== MGDG 16:3_18:3 ==

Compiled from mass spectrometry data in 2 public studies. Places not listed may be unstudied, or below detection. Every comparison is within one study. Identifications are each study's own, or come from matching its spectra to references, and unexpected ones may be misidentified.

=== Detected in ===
aerial parts (Arabidopsis thaliana); 1 study
shoot (Arabidopsis thaliana); 1 study
fruit (Fragaria x ananassa); 1 study
aerial parts (Solanum melongena); 1 study

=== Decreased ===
heat stress (38 °C, 1 day) vs control (22 °C) [upper-ground parts of 17-day-old Arabidopsis thaliana Col-0 plants grown on agar plates]: 1.7x (n=3)